**oxy-4 (Probable cytosolic Fe-S cluster assembly factor oxy-4) in Caenorhabditis elegans**

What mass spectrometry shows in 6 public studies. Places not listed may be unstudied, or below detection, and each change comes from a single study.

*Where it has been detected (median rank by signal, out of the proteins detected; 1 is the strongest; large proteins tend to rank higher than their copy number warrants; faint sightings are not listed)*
- gravid adult; rank 1700 of 3400 (1 study)
- whole animal; rank 3200 of 6000 (1 study)
- whole body; rank 3400 of 5200 (3 studies, 190 to 3500)
- young adult; rank 3800 of 5400 (1 study)

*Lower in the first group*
- whole adult Caenorhabditis elegans worms fed E. coli HT115 | adult day 12 vs adult day 2, both control RNAi | 1.7× (n=5)